== Schizosaccharomyces pombe klp8 – Kinesin-like protein 8 ==

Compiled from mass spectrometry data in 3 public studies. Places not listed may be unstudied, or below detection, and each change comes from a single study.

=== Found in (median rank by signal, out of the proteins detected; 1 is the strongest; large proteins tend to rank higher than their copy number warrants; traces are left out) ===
  cultured cells [no. 2100 of 3600 (1 study)]

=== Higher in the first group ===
  thiamine (3 h, slp1 repression) vs no thiamine (3 h), in fission yeast p41-nmt1:slp1 cells grown in EMM: 3× (n=4)
  thiamine (4 h, slp1 repression) vs 0 h, in fission yeast p41-nmt1:slp1 cells grown in EMM: 3.4× (n=4)
  thiamine (5 h, slp1 repression) vs 0 h, in fission yeast p41-nmt1:slp1 cells grown in EMM: 4.2× (n=4)
  thiamine (6 h, slp1 repression) vs 0 h, in fission yeast p41-nmt1:slp1 cells grown in EMM: 4.4× (n=4)
  phosphate-free medium for 4 h vs before starvation, in Schizosaccharomyces pombe whole-cell lysates: 1.6×
  phosphate-free medium for 8 h vs before starvation, in Schizosaccharomyces pombe whole-cell lysates: 2.1×
  phosphate-free medium for 12 h vs before starvation, in Schizosaccharomyces pombe whole-cell lysates: 2.1×
  phosphate-free medium for 24 h vs before starvation, in Schizosaccharomyces pombe whole-cell lysates: 2×